Polar metabolites of human red blood cells from COVID-19-negative individuals (negative ionization)

Red blood cells were collected from people who tested negative for SARS-CoV-2, who served as comparators in a hospital COVID-19 biobank. Metabolites in the aqueous phase of a chloroform/methanol extraction were measured by reversed-phase UHPLC-MS in negative ionization mode. Red cells have no mitochondria and make their ATP by glycolysis, which ends in lactate.

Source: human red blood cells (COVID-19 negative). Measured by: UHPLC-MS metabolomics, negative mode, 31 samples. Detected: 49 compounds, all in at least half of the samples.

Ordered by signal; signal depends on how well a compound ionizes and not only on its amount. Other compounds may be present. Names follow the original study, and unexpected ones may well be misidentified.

compound	detected in
Lactic acid	31/31
Phosphate	31/31
AMP	31/31
2-Phosphoglyceric acid or 3-Phosphoglyceric acid	31/31
Phosphoenolpyruvic acid	31/31
IMP	31/31
Pyruvic acid	31/31
Fructose 1,6-bisphosphate	31/31
Glyceraldehyde 3-phosphate or Dihydroxyacetone phosphate	31/31
ADP	31/31
Glucose	31/31
Malic acid	31/31
Taurine	31/31
Pyrophosphate	31/31
Hexose phosphate	31/31
Citric acid	31/31
ATP	31/31
Ribose 1-phosphate	31/31
IDP	31/31
5,6-Dihydrothymine	31/31
Glycerol 3-phosphate	31/31
S-Lactoylglutathione	31/31
6-Phosphogluconic acid	31/31
2-Hydroxyglutaric acid or Citramalic acid	31/31
GDP	31/31
UDP-glucose	31/31
Fumaric acid	31/31
Ribose or Arabinose	31/31
Inosine	31/31
2-Oxoglutaric acid	31/31
trans-4-Hydroxyproline	31/31
Succinic acid	31/31
N-Acetylneuraminic acid	31/31
Rhamnose	31/31
Sedoheptulose 1-phosphate	31/31
Uracil	31/31
Ascorbic acid	31/31
Phosphoethanolamine	31/31
Cytidine	31/31
Pantothenic acid	30/31
PRPP	31/31
UDP	31/31
Erythrose 4-phosphate	31/31
2-Oxoglutaramic acid	31/31
Dehydroascorbic acid	31/31
dAMP	31/31
UMP	31/31
Glucosamine 1-phosphate	28/31
4-Pyridoxic acid	31/31

Lactate, phosphate and a run of glycolytic intermediates sit near the top, including 2- or 3-phosphoglycerate, phosphoenolpyruvate, pyruvate and fructose 1,6-bisphosphate. This fits cells that rely entirely on anaerobic glycolysis for energy. Adenine and inosine nucleotides are also abundant, while pentose phosphate pathway intermediates such as 6-phosphogluconate are present at much lower levels.